Title: Sus scrofa RHOC (Ras homolog family member C) [F2Z5K4]

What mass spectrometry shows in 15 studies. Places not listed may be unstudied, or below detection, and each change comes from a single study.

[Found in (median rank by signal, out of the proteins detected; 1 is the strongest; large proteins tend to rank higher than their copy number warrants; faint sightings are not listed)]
• longissimus dorsi muscle — #350 of 5100 (1 study)
• lung lower lobe — #310 of 3200 (1 study)
• lung upper lobe — #340 of 2900 (1 study)
• right ventricle — #560 of 5000 (1 study)
• left ventricle — #560 of 5000 (1 study)
• right atrium — #670 of 5200 (1 study)
• left atrium — #750 of 5200 (1 study)
• vocal fold — #550 of 1600 (1 study)
• heart — #690 of 2400 (1 study)
• granulosa cells — #1100 of 4300 (1 study)
• pituitary gland — #1600 of 6400 (1 study)
• heart — #890 of 1400 (1 study)
• IPEC-J2 cells — #1100 of 2000 (1 study)
• IPEC-J2 cells (Sus scrofa with Salmonella enterica) — #1300 of 2100 (1 study)
• caudate nucleus — #2100 of 5100 (1 study)
• liver — #2300 of 5600 (1 study)
• heart left ventricle — #2400 of 3500 (1 study)
• cerebral cortex — #2900 of 4600 (1 study)

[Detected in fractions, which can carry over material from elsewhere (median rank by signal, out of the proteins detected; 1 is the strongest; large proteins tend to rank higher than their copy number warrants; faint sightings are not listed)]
• seminal plasma, extracellular vesicles — #230 of 1700 (3 studies, 150 to 300)